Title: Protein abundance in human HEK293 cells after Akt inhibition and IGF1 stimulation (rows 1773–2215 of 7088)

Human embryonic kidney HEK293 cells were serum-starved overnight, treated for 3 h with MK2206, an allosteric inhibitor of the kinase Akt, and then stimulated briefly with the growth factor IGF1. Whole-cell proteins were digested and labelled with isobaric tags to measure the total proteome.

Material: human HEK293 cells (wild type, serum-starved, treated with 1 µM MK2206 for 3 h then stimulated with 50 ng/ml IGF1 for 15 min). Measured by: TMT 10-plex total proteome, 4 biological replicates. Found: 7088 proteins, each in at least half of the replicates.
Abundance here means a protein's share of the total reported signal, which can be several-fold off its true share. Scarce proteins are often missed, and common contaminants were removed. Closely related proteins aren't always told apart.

- CPSF3 – Cleavage and polyadenylation specificity factor subunit 3  0.016%
- H2AZ2/H2AZ1 – Histone H2A.V  0.016%
- DIAPH3 – Protein diaphanous homolog 3  0.016%
- MRPL44 – Large ribosomal subunit protein mL44  0.016%
- RHOC – Rho-related GTP-binding protein RhoC  0.016%
- ARFGAP1 – ADP-ribosylation factor GTPase-activating protein 1  0.016%
- PUS1 – Pseudouridylate synthase 1 homolog  0.016%
- VPS36 – Vacuolar protein-sorting-associated protein 36  0.016%
- HSPA14 – Heat shock 70 kDa protein 14  0.016%
- EGLN1 – Egl nine homolog 1  0.016%
- CALU – Calumenin  0.016%
- DHX57 – Putative ATP-dependent RNA helicase DHX57  0.016%
- ARHGAP1 – Rho GTPase-activating protein 1  0.016%
- IDI1 – Isopentenyl-diphosphate Delta-isomerase 1  0.016%
- MRPS26 – Small ribosomal subunit protein mS26  0.016%
- OGFR – Opioid growth factor receptor  0.016%
- TAOK2 – Serine/threonine-protein kinase TAO2  0.016%
- EIF3F – Eukaryotic translation initiation factor 3 subunit F  0.016%
- SRI – Sorcin  0.016%
- ARPC4 – Actin-related protein 2/3 complex subunit 4  0.016%
- MTMR1 – Phosphatidylinositol-3-phosphate phosphatase MTMR1  0.016%
- INF2 – Inverted formin-2  0.016%
- GRIPAP1 – GRIP1-associated protein 1  0.016%
- NPLOC4 – Nuclear protein localization protein 4 homolog  0.016%
- RBM8A – RNA-binding protein 8A  0.016%
- PRKAR1A – cAMP-dependent protein kinase type I-alpha regulatory subunit  0.016%
- COX6C – Cytochrome c oxidase subunit 6C  0.016%
- RAC1/RAC2 – Ras-related C3 botulinum toxin substrate 1  0.016%
- FAF2 – FAS-associated factor 2  0.016%
- TBL1XR1 – F-box-like/WD repeat-containing protein TBL1XR1  0.016%
- AATF – Protein AATF  0.016%
- XPO4 – Exportin-4  0.016%
- STAT5B/STAT5A – Signal transducer and activator of transcription 5B  0.016%
- GALK1 – Galactokinase  0.016%
- NMD3 – 60S ribosomal export protein NMD3  0.016%
- PRMT3 – Protein arginine N-methyltransferase 3  0.016%
- GRSF1 – G-rich sequence factor 1  0.016%
- CSNK2A1/CSNK2A3 – Casein kinase II subunit alpha  0.016%
- ARF4 – ADP-ribosylation factor 4  0.016%
- AAMP – Angio-associated migratory cell protein  0.016%
- THOC3 – THO complex subunit 3  0.016%
- DNAJB11 – DnaJ homolog subfamily B member 11  0.016%
- CWF19L1 – CWF19-like protein 1  0.016%
- NACA – Nascent polypeptide-associated complex subunit alpha  0.016%
- TMED10 – Transmembrane emp24 domain-containing protein 10  0.016%
- QKI – KH domain-containing RNA-binding protein QKI  0.016%
- AKAP8L – A-kinase anchor protein 8-like  0.016%
- HSD17B12 – Very-long-chain 3-oxoacyl-CoA reductase  0.016%
- RSF1 – Remodeling and spacing factor 1  0.016%
- GMDS – GDP-mannose 4,6 dehydratase  0.016%
- SYAP1 – Synapse-associated protein 1  0.015%
- NOP16 – Nucleolar protein 16  0.015%
- MRPS34 – Small ribosomal subunit protein mS34  0.015%
- EIF6 – Eukaryotic translation initiation factor 6  0.015%
- CRK – Adapter molecule crk  0.015%
- FRG1 – Protein FRG1  0.015%
- GLYR1 – Cytokine-like nuclear factor N-PAC  0.015%
- ARID2 – AT-rich interactive domain-containing protein 2  0.015%
- NCDN – Neurochondrin  0.015%
- ATP5F1E/ATP5F1EP2 – ATP synthase F(1) complex subunit epsilon, mitochondrial  0.015%
- PLOD2 – Procollagen-lysine,2-oxoglutarate 5-dioxygenase 2  0.015%
- NIFK – MKI67 FHA domain-interacting nucleolar phosphoprotein  0.015%
- SGPL1 – Sphingosine-1-phosphate lyase 1  0.015%
- ERP44 – Endoplasmic reticulum resident protein 44  0.015%
- ARFGAP2 – ADP-ribosylation factor GTPase-activating protein 2  0.015%
- GRHPR – Glyoxylate reductase/hydroxypyruvate reductase  0.015%
- PKP3 – Plakophilin-3  0.015%
- EIF2B2 – Translation initiation factor eIF2B subunit beta  0.015%
- WTAP – Pre-mRNA-splicing regulator WTAP  0.015%
- ACAP2 – Arf-GAP with coiled-coil, ANK repeat and PH domain-containing protein 2  0.015%
- CFL2 – Cofilin-2  0.015%
- GDI1 – Rab GDP dissociation inhibitor alpha  0.015%
- SEC13 – Protein SEC13 homolog  0.015%
- TRAF2 – TNF receptor-associated factor 2  0.015%
- FKBP9 – Peptidyl-prolyl cis-trans isomerase FKBP9  0.015%
- PALD1 – Paladin  0.015%
- IRS2 – Insulin receptor substrate 2  0.015%
- FKBP15 – FK506-binding protein 15  0.015%
- EXOC5 – Exocyst complex component 5  0.015%
- MTAP – S-methyl-5'-thioadenosine phosphorylase  0.015%
- RAB5C – Ras-related protein Rab-5C  0.015%
- CASK – Peripheral plasma membrane protein CASK  0.015%
- NDUFAF2 – NADH dehydrogenase [ubiquinone] 1 alpha subcomplex assembly factor 2  0.015%
- SCAMP3 – Secretory carrier-associated membrane protein 3  0.015%
- NCBP3 – Nuclear cap-binding protein subunit 3  0.015%
- DDT/DDTL – D-dopachrome decarboxylase  0.015%
- SETDB1 – Histone-lysine N-methyltransferase SETDB1  0.015%
- ATXN2 – Ataxin-2  0.015%
- HNRNPH2 – Heterogeneous nuclear ribonucleoprotein H2  0.015%
- DDX51 – ATP-dependent RNA helicase DDX51  0.015%
- SPCS2 – Signal peptidase complex subunit 2  0.015%
- PPME1 – Protein phosphatase methylesterase 1  0.015%
- NDUFAF4 – NADH dehydrogenase [ubiquinone] 1 alpha subcomplex assembly factor 4  0.015%
- MACROD1 – ADP-ribose glycohydrolase MACROD1  0.015%
- PRKAA1 – 5'-AMP-activated protein kinase catalytic subunit alpha-1  0.015%
- HIRIP3 – HIRA-interacting protein 3  0.015%
- TMEM109 – Voltage-gated monoatomic cation channel TMEM109  0.015%
- MYO1E – Unconventional myosin-Ie  0.015%
- ALDH3A2 – Aldehyde dehydrogenase family 3 member A2  0.015%
- GCLC – Glutamate--cysteine ligase catalytic subunit  0.015%
- ZNF280C – Zinc finger protein 280C  0.015%
- IST1 – IST1 homolog  0.015%
- CRTAP – Cartilage-associated protein  0.015%
- PRRC1 – Protein PRRC1  0.015%
- AP1B1 – AP-1 complex subunit beta-1  0.015%
- RPS6KA5 – Ribosomal protein S6 kinase alpha-5  0.015%
- LEO1 – RNA polymerase-associated protein LEO1  0.015%
- GCC2 – GRIP and coiled-coil domain-containing protein 2  0.015%
- GPATCH8 – G patch domain-containing protein 8  0.015%
- SMARCD2 – SWI/SNF-related matrix-associated actin-dependent regulator of chromatin subfamily D member 2  0.015%
- MRPL15 – Large ribosomal subunit protein uL15m  0.015%
- RAB3GAP1 – Rab3 GTPase-activating protein catalytic subunit  0.015%
- C1QBP – Complement component 1 Q subcomponent-binding protein, mitochondrial  0.015%
- KAT6A – Histone acetyltransferase KAT6A  0.015%
- SCAF1 – Splicing factor, arginine/serine-rich 19  0.015%
- RPS27/RPS27L – Small ribosomal subunit protein eS27  0.015%
- URB2 – Unhealthy ribosome biogenesis protein 2 homolog  0.015%
- PICALM – Phosphatidylinositol-binding clathrin assembly protein  0.015%
- SRPRB – Signal recognition particle receptor subunit beta  0.015%
- SUN1 – SUN domain-containing protein 1  0.015%
- WASHC4 – WASH complex subunit 4  0.015%
- NLE1 – Notchless protein homolog 1  0.015%
- ARHGAP35 – Rho GTPase-activating protein 35  0.015%
- GTF3C2 – General transcription factor 3C polypeptide 2  0.015%
- CCNB1 – G2/mitotic-specific cyclin-B1  0.015%
- CAT – Catalase  0.015%
- BRD1 – Bromodomain-containing protein 1  0.015%
- MMTAG2 – Multiple myeloma tumor-associated protein 2  0.015%
- VPS4B – Vacuolar protein sorting-associated protein 4B  0.015%
- ZFYVE16 – Zinc finger FYVE domain-containing protein 16  0.015%
- SLC25A1 – Tricarboxylate transport protein, mitochondrial  0.015%
- NDUFS8 – NADH dehydrogenase [ubiquinone] iron-sulfur protein 8, mitochondrial  0.015%
- CCDC22 – Coiled-coil domain-containing protein 22  0.015%
- CD44 – CD44 antigen  0.015%
- PMM2 – Phosphomannomutase 2  0.015%
- BICD2 – Protein bicaudal D homolog 2  0.015%
- SCAF4 – SR-related and CTD-associated factor 4  0.015%
- ZMYND8 – MYND-type zinc finger-containing chromatin reader ZMYND8  0.015%
- TRA2A – Transformer-2 protein homolog alpha  0.015%
- GPSM1 – G-protein-signaling modulator 1  0.015%
- FNBP4 – Formin-binding protein 4  0.015%
- BCAS2 – Pre-mRNA-splicing factor SPF27  0.015%
- PREPL – Prolyl endopeptidase-like  0.015%
- VPS26A – Vacuolar protein sorting-associated protein 26A  0.015%
- DDI2 – Protein DDI1 homolog 2  0.015%
- WIZ – Protein Wiz  0.015%
- CMAS – N-acylneuraminate cytidylyltransferase  0.015%
- ACYP1 – Acylphosphatase-1  0.014%
- GABPA – GA-binding protein alpha chain  0.014%
- MRPL9 – Large ribosomal subunit protein bL9m  0.014%
- DRG2 – Developmentally-regulated GTP-binding protein 2  0.014%
- PPHLN1 – Periphilin-1  0.014%
- ORC5 – Origin recognition complex subunit 5  0.014%
- SETD2 – Histone-lysine N-methyltransferase SETD2  0.014%
- UBE2I – SUMO-conjugating enzyme UBC9  0.014%
- PANK4 – 4'-phosphopantetheine phosphatase  0.014%
- RAB2A – Ras-related protein Rab-2A  0.014%
- HMBS – Porphobilinogen deaminase  0.014%
- SRRM1 – Serine/arginine repetitive matrix protein 1  0.014%
- EXD2 – Exonuclease 3'-5' domain-containing protein 2  0.014%
- SARS2 – Serine--tRNA ligase, mitochondrial  0.014%
- KIF1B – Kinesin-like protein KIF1B  0.014%
- ACTC1/ACTG2/ACTA1/… – Actin, alpha cardiac muscle 1  0.014%
- NUP88 – Nuclear pore complex protein Nup88  0.014%
- PCYT1A – Choline-phosphate cytidylyltransferase A  0.014%
- JUP – Junction plakoglobin  0.014%
- CYB5R3 – NADH-cytochrome b5 reductase 3  0.014%
- PDPR – Pyruvate dehydrogenase phosphatase regulatory subunit, mitochondrial  0.014%
- EIF3K – Eukaryotic translation initiation factor 3 subunit K  0.014%
- DNAJC10 – DnaJ homolog subfamily C member 10  0.014%
- VPS53 – Vacuolar protein sorting-associated protein 53 homolog  0.014%
- GTPBP10 – GTP-binding protein 10  0.014%
- THUMPD3 – tRNA (guanine(6)-N(2))-methyltransferase THUMP3  0.014%
- ILK – Scaffold protein ILK  0.014%
- FTO – Alpha-ketoglutarate-dependent dioxygenase FTO  0.014%
- ZNF687 – Zinc finger protein 687  0.014%
- RACGAP1 – Rac GTPase-activating protein 1  0.014%
- SLC1A5 – Neutral amino acid transporter B(0)  0.014%
- KMT2D – Histone-lysine N-methyltransferase 2D  0.014%
- SFN – 14-3-3 protein sigma  0.014%
- MAP7D3 – MAP7 domain-containing protein 3  0.014%
- ERLIN2 – Erlin-2  0.014%
- ARIH2 – E3 ubiquitin-protein ligase ARIH2  0.014%
- PURA – Transcriptional activator protein Pur-alpha  0.014%
- HIBCH – 3-hydroxyisobutyryl-CoA hydrolase, mitochondrial  0.014%
- PPP3CA – Protein phosphatase 3 catalytic subunit alpha  0.014%
- MAP1S – Microtubule-associated protein 1S  0.014%
- VPS4A – Vacuolar protein sorting-associated protein 4A  0.014%
- ARHGEF1 – Rho guanine nucleotide exchange factor 1  0.014%
- SERPINB6 – Serpin B6  0.014%
- DDX47 – Probable ATP-dependent RNA helicase DDX47  0.014%
- KDM5C – Lysine-specific demethylase 5C  0.014%
- NDUFA8 – NADH dehydrogenase [ubiquinone] 1 alpha subcomplex subunit 8  0.014%
- UFC1 – Ubiquitin-fold modifier-conjugating enzyme 1  0.014%
- ANP32E – Acidic leucine-rich nuclear phosphoprotein 32 family member E  0.014%
- EXOC7 – Exocyst complex component 7  0.014%
- TOPBP1 – DNA topoisomerase 2-binding protein 1  0.014%
- CRKL – Crk-like protein  0.014%
- HMGN3 – High mobility group nucleosome-binding domain-containing protein 3  0.014%
- PDCD10 – Programmed cell death protein 10  0.014%
- TRIM25 – E3 ubiquitin/ISG15 ligase TRIM25  0.014%
- SH3GLB2 – Endophilin-B2  0.014%
- IDH3B – Isocitrate dehydrogenase [NAD] subunit beta, mitochondrial  0.014%
- HEBP2 – Heme-binding protein 2  0.014%
- OXSR1 – Serine/threonine-protein kinase OSR1  0.014%
- ARMT1 – Damage-control phosphatase ARMT1  0.014%
- PRKACA – cAMP-dependent protein kinase catalytic subunit alpha  0.014%
- SRGAP2 – SLIT-ROBO Rho GTPase-activating protein 2  0.014%
- CHD3 – Chromodomain-helicase-DNA-binding protein 3  0.014%
- HM13 – Signal peptide peptidase  0.014%
- CHD2 – Chromodomain-helicase-DNA-binding protein 2  0.014%
- TTK – Dual specificity protein kinase TTK  0.014%
- LIN7C – Protein lin-7 homolog C  0.014%
- GAK – Cyclin-G-associated kinase  0.014%
- RARS2 – Probable arginine--tRNA ligase, mitochondrial  0.014%
- DNAJB6 – DnaJ homolog subfamily B member 6  0.014%
- ACBD3 – Golgi resident protein GCP60  0.014%
- EP400 – E1A-binding protein p400  0.014%
- MTCH2 – Mitochondrial carrier homolog 2  0.014%
- SLMAP – Sarcolemmal membrane-associated protein  0.014%
- AAAS – Aladin  0.014%
- VPS29 – Vacuolar protein sorting-associated protein 29  0.014%
- CDKN2AIP – CDKN2A-interacting protein  0.014%
- ASH2L – Set1/Ash2 histone methyltransferase complex subunit ASH2  0.014%
- ILVBL – 2-hydroxyacyl-CoA lyase 2  0.014%
- ARPC5 – Actin-related protein 2/3 complex subunit 5  0.014%
- KLC2 – Kinesin light chain 2  0.014%
- NCLN – BOS complex subunit NCLN  0.014%
- RAP1GDS1 – Rap1 GTPase-GDP dissociation stimulator 1  0.014%
- PTPN13 – Tyrosine-protein phosphatase non-receptor type 13  0.014%
- TNRC6B – Trinucleotide repeat-containing gene 6B protein  0.014%
- KAT7 – Histone acetyltransferase KAT7  0.014%
- PSMA2 – Proteasome subunit alpha type-2  0.014%
- PPM1B – Protein phosphatase 1B  0.014%
- MAP2K3 – Dual specificity mitogen-activated protein kinase kinase 3  0.014%
- SBNO1 – Protein strawberry notch homolog 1  0.014%
- TYMS – Thymidylate synthase  0.014%
- DDX56 – Probable ATP-dependent RNA helicase DDX56  0.014%
- ARIH1 – E3 ubiquitin-protein ligase ARIH1  0.014%
- PSMB3 – Proteasome subunit beta type-3  0.014%
- PARG – Poly(ADP-ribose) glycohydrolase  0.014%
- KRT8 – Keratin, type II cytoskeletal 8  0.014%
- MRPL58 – Large ribosomal subunit protein mL62  0.014%
- RNGTT – mRNA-capping enzyme  0.014%
- REXO2 – Oligoribonuclease, mitochondrial  0.014%
- XPC – DNA repair protein complementing XP-C cells  0.014%
- AP2A2 – AP-2 complex subunit alpha-2  0.014%
- HMGN4 – High mobility group nucleosome-binding domain-containing protein 4  0.014%
- COMT – Catechol O-methyltransferase  0.014%
- NAPA – Alpha-soluble NSF attachment protein  0.014%
- BROX – BRO1 domain-containing protein BROX  0.014%
- GCDH – Glutaryl-CoA dehydrogenase, mitochondrial  0.014%
- MRPL3 – Large ribosomal subunit protein uL3m  0.014%
- NT5DC2 – 5'-nucleotidase domain-containing protein 2  0.014%
- SKIC8 – Superkiller complex protein 8  0.014%
- DLGAP5 – Disks large-associated protein 5  0.013%
- CAPNS1 – Calpain small subunit 1  0.013%
- TM9SF3 – Transmembrane 9 superfamily member 3  0.013%
- QRICH1 – Transcriptional regulator QRICH1  0.013%
- S100A13 – Protein S100-A13  0.013%
- ARHGAP17 – Rho GTPase-activating protein 17  0.013%
- H1-3 – Histone H1.3  0.013%
- DIP2B – Disco-interacting protein 2 homolog B  0.013%
- DHCR7 – 7-dehydrocholesterol reductase  0.013%
- BOLA2 – BolA-like protein 2  0.013%
- POLA2 – DNA polymerase alpha subunit B  0.013%
- TSG101 – Tumor susceptibility gene 101 protein  0.013%
- CHMP1A – Charged multivesicular body protein 1a  0.013%
- TTC4 – Tetratricopeptide repeat protein 4  0.013%
- NUDT11 – Diphosphoinositol polyphosphate phosphohydrolase 3-beta  0.013%
- EHD1 – EH domain-containing protein 1  0.013%
- PNISR – Arginine/serine-rich protein PNISR  0.013%
- DBT – Lipoamide acyltransferase component of branched-chain alpha-keto acid dehydrogenase complex, mitochondrial  0.013%
- CSTF2 – Cleavage stimulation factor subunit 2  0.013%
- PSMD14 – 26S proteasome non-ATPase regulatory subunit 14  0.013%
- ZMYM3 – Zinc finger MYM-type protein 3  0.013%
- LIMS1 – LIM and senescent cell antigen-like-containing domain protein 1  0.013%
- L2HGDH – L-2-hydroxyglutarate dehydrogenase, mitochondrial  0.013%
- ATP5IF1 – ATPase inhibitor, mitochondrial  0.013%
- INA – Alpha-internexin  0.013%
- WRN – Bifunctional 3'-5' exonuclease/ATP-dependent helicase WRN  0.013%
- PALM2AKAP2 – PALM2-AKAP2 fusion protein  0.013%
- PSMB4 – Proteasome subunit beta type-4  0.013%
- SREK1 – Splicing regulatory glutamine/lysine-rich protein 1  0.013%
- NDUFA12 – NADH dehydrogenase [ubiquinone] 1 alpha subcomplex subunit 12  0.013%
- MAP4K5 – Mitogen-activated protein kinase kinase kinase kinase 5  0.013%
- RRP9 – U3 small nucleolar RNA-interacting protein 2  0.013%
- TCAF1 – TRPM8 channel-associated factor 1  0.013%
- PPP4R2 – Serine/threonine-protein phosphatase 4 regulatory subunit 2  0.013%
- CARS2 – Probable cysteine--tRNA ligase, mitochondrial  0.013%
- PLAA – Phospholipase A-2-activating protein  0.013%
- RCL1 – RNA 3'-terminal phosphate cyclase-like protein  0.013%
- SELENBP1 – Methanethiol oxidase  0.013%
- OGDH – 2-oxoglutarate dehydrogenase complex component E1  0.013%
- RNASEH2A – Ribonuclease H2 subunit A  0.013%
- RPS26/RPS26P11 – Small ribosomal subunit protein eS26  0.013%
- SNRPC – U1 small nuclear ribonucleoprotein C  0.013%
- ARAF – Serine/threonine-protein kinase A-Raf  0.013%
- MTCL2 – Microtubule cross-linking factor 2  0.013%
- SBF1 – Myotubularin-related protein 5  0.013%
- DDAH1 – N(G),N(G)-dimethylarginine dimethylaminohydrolase 1  0.013%
- IWS1 – Protein IWS1 homolog  0.013%
- UBE2L3 – Ubiquitin-conjugating enzyme E2 L3  0.013%
- MRPS31 – Small ribosomal subunit protein mS31  0.013%
- CRYZL1 – Quinone oxidoreductase-like protein 1  0.013%
- MYO5A – Unconventional myosin-Va  0.013%
- REEP5 – Receptor expression-enhancing protein 5  0.013%
- POLR3C – DNA-directed RNA polymerase III subunit RPC3  0.013%
- RBPJ – Recombining binding protein suppressor of hairless  0.013%
- NDUFA2 – NADH dehydrogenase [ubiquinone] 1 alpha subcomplex subunit 2  0.013%
- MARK2 – Serine/threonine-protein kinase MARK2  0.013%
- STK10 – Serine/threonine-protein kinase 10  0.013%
- DDX31 – ATP-dependent DNA helicase DDX31  0.013%
- ATP6V0D1 – V-type proton ATPase subunit d 1  0.013%
- HOOK3 – Protein Hook homolog 3  0.013%
- TFG – Protein TFG  0.013%
- NUDT5 – ADP-sugar pyrophosphatase  0.013%
- SNX4 – Sorting nexin-4  0.013%
- PSMD7 – 26S proteasome non-ATPase regulatory subunit 7  0.013%
- BRD3 – Bromodomain-containing protein 3  0.013%
- ZNF318 – Zinc finger protein 318  0.013%
- LUZP1 – Leucine zipper protein 1  0.013%
- ACOT9 – Acyl-coenzyme A thioesterase 9, mitochondrial  0.013%
- SAAL1 – Protein SAAL1  0.013%
- ADD3 – Gamma-adducin  0.013%
- EPHX1 – Epoxide hydrolase 1  0.013%
- MRPL17 – Large ribosomal subunit protein bL17m  0.013%
- DHX40 – Probable ATP-dependent RNA helicase DHX40  0.013%
- SNX12 – Sorting nexin-12  0.013%
- PRKAG1 – 5'-AMP-activated protein kinase subunit gamma-1  0.013%
- CLPP – ATP-dependent Clp protease proteolytic subunit, mitochondrial  0.013%
- AUP1 – Lipid droplet-regulating VLDL assembly factor AUP1  0.013%
- PPT1 – Palmitoyl-protein thioesterase 1  0.013%
- CYRIB – CYFIP-related Rac1 interactor B  0.013%
- CLTA – Clathrin light chain A  0.013%
- CDK5RAP2 – CDK5 regulatory subunit-associated protein 2  0.013%
- COX5B – Cytochrome c oxidase subunit 5B, mitochondrial  0.013%
- ARF1/ARF3 – ADP-ribosylation factor 1  0.013%
- PALLD – Palladin  0.013%
- CD55 – Complement decay-accelerating factor  0.013%
- ARFIP1 – Arfaptin-1  0.013%
- VAPA – Vesicle-associated membrane protein-associated protein A  0.013%
- SPART – Spartin  0.013%
- BRAP – BRCA1-associated protein  0.013%
- GGA2 – ADP-ribosylation factor-binding protein GGA2  0.013%
- EXOSC2 – Exosome complex component RRP4  0.013%
- NELFCD – Negative elongation factor C/D  0.013%
- GGH – Gamma-glutamyl hydrolase  0.013%
- LYPLA1 – Acyl-protein thioesterase 1  0.013%
- PRPSAP2 – Phosphoribosyl pyrophosphate synthase-associated protein 2  0.013%
- ARHGEF12 – Rho guanine nucleotide exchange factor 12  0.013%
- PDK3 – [Pyruvate dehydrogenase (acetyl-transferring)] kinase isozyme 3, mitochondrial  0.013%
- TATDN1 – Deoxyribonuclease TATDN1  0.013%
- TWF1 – Twinfilin-1  0.013%
- COQ8A – Atypical kinase COQ8A, mitochondrial  0.013%
- HIP1R – Huntingtin-interacting protein 1-related protein  0.013%
- PMVK – Phosphomevalonate kinase  0.013%
- ZW10 – Centromere/kinetochore protein zw10 homolog  0.013%
- KATNB1 – Katanin p80 WD40 repeat-containing subunit B1  0.013%
- AK3 – GTP:AMP phosphotransferase AK3, mitochondrial  0.013%
- MED1 – Mediator of RNA polymerase II transcription subunit 1  0.013%
- LTV1 – Protein LTV1 homolog  0.013%
- NDC80 – Kinetochore protein NDC80 homolog  0.013%
- TP53BP1 – TP53-binding protein 1  0.013%
- PNKP – Bifunctional polynucleotide phosphatase/kinase  0.013%
- GOLGA4 – Golgin subfamily A member 4  0.013%
- QNG1 – Queuosine 5'-phosphate N-glycosylase/hydrolase  0.013%
- POLDIP2 – Polymerase delta-interacting protein 2  0.013%
- TCF20 – Transcription factor 20  0.013%
- MTIF2 – Translation initiation factor IF-2, mitochondrial  0.013%
- PELO – Protein pelota homolog  0.013%
- DNAJA3 – DnaJ homolog subfamily A member 3, mitochondrial  0.013%
- SMAD5 – Mothers against decapentaplegic homolog 5  0.013%
- ALDH2 – Aldehyde dehydrogenase, mitochondrial  0.013%
- TLE4 – Transducin-like enhancer protein 4  0.013%
- UBE2Z – Ubiquitin-conjugating enzyme E2 Z  0.013%
- TWF2 – Twinfilin-2  0.013%
- ALYREF – THO complex subunit 4  0.013%
- STK3 – Serine/threonine-protein kinase 3  0.013%
- TBC1D9B – TBC1 domain family member 9B  0.013%
- NELFA – Negative elongation factor A  0.013%
- TXNRD2 – Thioredoxin reductase 2, mitochondrial  0.013%
- EHMT2 – Histone-lysine N-methyltransferase EHMT2  0.013%
- DCUN1D1 – DCN1-like protein 1  0.013%
- ANKHD1 – Ankyrin repeat and KH domain-containing protein 1  0.013%
- EMC1 – ER membrane protein complex subunit 1  0.013%
- TRMT2A – tRNA (uracil-5-)-methyltransferase homolog A  0.013%
- ECI2 – Enoyl-CoA delta isomerase 2  0.013%
- TIMM13 – Mitochondrial import inner membrane translocase subunit Tim13  0.013%
- CEP290 – Centrosomal protein of 290 kDa  0.013%
- EED – Polycomb protein EED  0.013%
- MPHOSPH8 – M-phase phosphoprotein 8  0.013%
- EXOC3 – Exocyst complex component 3  0.013%
- CTDSPL2 – CTD small phosphatase-like protein 2  0.013%
- KPNA6 – Importin subunit alpha-7  0.013%
- BDH2 – Dehydrogenase/reductase SDR family member 6  0.013%
- BCAT2 – Branched-chain-amino-acid aminotransferase, mitochondrial  0.013%
- YME1L1 – ATP-dependent zinc metalloprotease YME1L1  0.013%
- NF1 – Neurofibromin  0.013%
- HCCS – Holocytochrome c-type synthase  0.012%
- SMAD4 – Mothers against decapentaplegic homolog 4  0.012%
- MCCC2 – Methylcrotonoyl-CoA carboxylase beta chain, mitochondrial  0.012%
- NFKB1 – Nuclear factor NF-kappa-B p105 subunit  0.012%
- AK4 – Adenylate kinase 4, mitochondrial  0.012%
- PDLIM7 – PDZ and LIM domain protein 7  0.012%
- DNAJC3 – DnaJ homolog subfamily C member 3  0.012%
- NSUN5 – 28S rRNA (cytosine-C(5))-methyltransferase  0.012%
- WDR44 – WD repeat-containing protein 44  0.012%
- DDX55 – ATP-dependent RNA helicase DDX55  0.012%
- TLK2 – Serine/threonine-protein kinase tousled-like 2  0.012%
- RELA – Transcription factor p65  0.012%
- HIP1 – Huntingtin-interacting protein 1  0.012%
- MAPK3 – Mitogen-activated protein kinase 3  0.012%
- ABCB1 – ATP-dependent translocase ABCB1  0.012%
- TUBB2B – Tubulin beta-2B chain  0.012%
- STAT1 – Signal transducer and activator of transcription 1-alpha/beta  0.012%
- NUP37 – Nucleoporin Nup37  0.012%
- LZIC – Protein LZIC  0.012%
- IRGQ – Immunity-related GTPase family Q protein  0.012%
- ME2 – NAD-dependent malic enzyme, mitochondrial  0.012%
- PTPA – Serine/threonine-protein phosphatase 2A activator  0.012%
- DNAAF10 – Dynein axonemal assembly factor 10  0.012%
- DCXR – L-xylulose reductase  0.012%
- USP36 – Ubiquitin carboxyl-terminal hydrolase 36  0.012%
- DNAJC19 – Mitochondrial import inner membrane translocase subunit TIM14  0.012%
- SIRT1 – NAD-dependent protein deacetylase sirtuin-1  0.012%
- ME1 – NADP-dependent malic enzyme  0.012%
- DNAJC11 – DnaJ homolog subfamily C member 11  0.012%
- SETD3 – Actin-histidine N-methyltransferase  0.012%
- KYAT3 – Kynurenine--oxoglutarate transaminase 3  0.012%
- GALNT2 – Polypeptide N-acetylgalactosaminyltransferase 2  0.012%
- HEBP1 – Heme-binding protein 1  0.012%
- CBFB – Core-binding factor subunit beta  0.012%
- OSBPL9 – Oxysterol-binding protein-related protein 9  0.012%
- CSTF1 – Cleavage stimulation factor subunit 1  0.012%
- GTPBP1 – GTP-binding protein 1  0.012%
- USP16 – Ubiquitin carboxyl-terminal hydrolase 16  0.012%
- CD2BP2 – CD2 antigen cytoplasmic tail-binding protein 2  0.012%
- GMPR2 – GMP reductase 2  0.012%
- TRIR – Telomerase RNA component interacting RNase  0.012%
- NT5C2 – Cytosolic purine 5'-nucleotidase  0.012%
- RRP15 – RRP15-like protein  0.012%
- METTL16 – RNA N(6)-adenosine-methyltransferase METTL16  0.012%